Title: Danio rerio dspb, Desmoplakin-B [A0A8M9PQ61]

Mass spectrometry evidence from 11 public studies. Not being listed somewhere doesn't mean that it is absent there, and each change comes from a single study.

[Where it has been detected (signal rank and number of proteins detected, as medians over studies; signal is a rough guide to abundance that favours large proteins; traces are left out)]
- sperm — no. 620 of 4700 (1 study)
- larva — no. 870 of 6000 (1 study)
- larval trunk — no. 860 of 5700 (1 study)
- heart — no. 470 of 1200 (1 study)
- embryo — no. 1000 of 4600 (2 studies, 430 to 1600)
- atrium — no. 1400 of 5300 (1 study)
- ventricle — no. 1600 of 5000 (1 study)
- eye — no. 1500 of 2700 (1 study)
- liver — no. 2500 of 5200 (1 study)

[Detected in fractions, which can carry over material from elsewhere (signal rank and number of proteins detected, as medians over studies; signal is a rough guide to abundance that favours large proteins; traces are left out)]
- heart ventricle, half-decellularized extracellular matrix — no. 75 of 370 (1 study)
- heart ventricle, decellularized extracellular matrix — no. 83 of 360 (1 study)

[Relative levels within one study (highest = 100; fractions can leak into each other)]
- fractions of heart ventricle: decellularized extracellular matrix 100, half-decellularized extracellular matrix 88

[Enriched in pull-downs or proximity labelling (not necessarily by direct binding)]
- fully decellularized vs native whole ventricles [ventricles of adult zebrafish hearts]: quantified only in fully decellularized (n=3)
- half-decellularized vs native whole ventricles [ventricles of adult zebrafish hearts]: quantified only in half decellularized (n=3)
- AHA-labeled (4 mM, 48 h) vs unlabeled control [BONCAT (DBCO-agarose click) pull-downs from whole zebrafish larvae]: 8.7× (n=3)

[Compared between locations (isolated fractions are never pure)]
- lens nucleus vs lens cortex [lens of adult wild-type AB zebrafish]: 1.9× higher (n=3)